# Homo sapiens Cytochrome P450 4F8 (CYP4F8)

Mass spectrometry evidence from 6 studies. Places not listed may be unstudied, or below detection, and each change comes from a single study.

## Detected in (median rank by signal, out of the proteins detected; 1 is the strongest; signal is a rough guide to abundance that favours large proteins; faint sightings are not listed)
- neutrophils  #1800 of 2800 (1 study)
- sperm  #2900 of 6800 (2 studies, 2400 to 3400)
- intestinal epithelial cell monolayers  #3700 of 5500 (1 study)

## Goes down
- bleomycin (60 ug/mL, 72 h) vs DMSO control — human A549 lung adenocarcinoma cells — 2.2× (n=5)

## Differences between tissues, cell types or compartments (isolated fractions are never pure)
- density fraction 8 vs fraction 1 — extracellular vesicles isolated by density gradient from postmortem brain tissue of individuals with Alzheimer's disease — 9.9× higher (n=5)